IGDCC3 (Immunoglobulin superfamily DCC subclass member 3), Homo sapiens

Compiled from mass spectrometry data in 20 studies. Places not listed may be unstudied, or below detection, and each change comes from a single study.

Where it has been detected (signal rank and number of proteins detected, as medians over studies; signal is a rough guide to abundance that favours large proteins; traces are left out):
  neural progenitor cells | rank 3100 of 7500 (2 studies, 1400 to 4800)
  neural stem cells | rank 3500 of 8400 (2 studies, 2900 to 4100)
  iPSC-derived neuronal cells | rank 3300 of 7600 (1 study)
  lentoid bodies | rank 3600 of 8700 (1 study)
  iPSC-derived neurons | rank 3900 of 8200 (2 studies, 2100 to 5700)
  iPSC-derived midbrain progenitor cells | rank 3900 of 6700 (1 study)
  HepG2 cells | rank 4800 of 8200 (4 studies, 4200 to 5700)
  iPSC-derived dopaminergic neurons | rank 6000 of 8800 (1 study)

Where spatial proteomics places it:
  plasma membrane | iNeurons

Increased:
  embryoid body differentiation vs undifferentiated stem cells, in embryoid bodies differentiated from human HS980 embryonic stem cells vs human HS980 embryonic stem cells: 1.6-fold (n=3)
  Ngn2-induced neurons (18 days) vs hiPSCs, in human hiPSC-derived Ngn2-induced neurons vs human hiPSCs: 15-fold (n=2)
  day 4 vs day 0 of neuronal differentiation, in H9 human embryonic stem cells differentiating into induced neurons by NGN2 induction: 2-fold (n=2)
  day 6 vs day 0 of neuronal differentiation, in H9 human embryonic stem cells differentiating into induced neurons by NGN2 induction: 3.5-fold (n=2)
  day 8 vs day 0 of neuronal differentiation, in H9 human embryonic stem cells differentiating into induced neurons by NGN2 induction: 4.4-fold (n=2)
  day 10 vs day 0 of neuronal differentiation, in H9 human embryonic stem cells differentiating into induced neurons by NGN2 induction: 5.7-fold (n=2)
  day 12 vs day 0 of neuronal differentiation, in H9 human embryonic stem cells differentiating into induced neurons by NGN2 induction: 2.4-fold (n=2)
  day 3 of neuronal differentiation vs undifferentiated iPSCs, in human KOLF2.1J iPSCs differentiated into neurons in culture: 3.8-fold (n=5)
  day 7 of neuronal differentiation vs undifferentiated iPSCs, in human KOLF2.1J iPSCs differentiated into neurons in culture: 8.4-fold (n=5)
  day 10 of neuronal differentiation vs undifferentiated iPSCs, in human KOLF2.1J iPSCs differentiated into neurons in culture: 4.9-fold (n=5)
  day 14 of neuronal differentiation vs undifferentiated iPSCs, in human KOLF2.1J iPSCs differentiated into neurons in culture: 3.6-fold (n=5); this study has 2 more such comparisons
  day 5 vs day 0 of doxycycline-induced NGN3 differentiation, in human NGN3-inducible iPSC-derived neurons (NGN3m line) differentiated in culture: quantified only in Day 5 (n=3)

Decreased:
  diclofenac plus interleukin-6 vs interleukin-6 alone, in human HepG2 hepatoma cells: 1.9-fold (n=3)
  acetaminophen vs DMSO vehicle, in human HepG2 hepatoma cells: 1.7-fold (n=3)
  diclofenac vs DMSO vehicle, in human HepG2 hepatoma cells: 2.1-fold (n=3)
  day 1 vs day 0 of neuronal differentiation, in H9 human embryonic stem cells differentiating into induced neurons by NGN2 induction: 1.5-fold (n=2)
  day 2 vs day 0 of neuronal differentiation, in H9 human embryonic stem cells differentiating into induced neurons by NGN2 induction: 1.4-fold (n=2)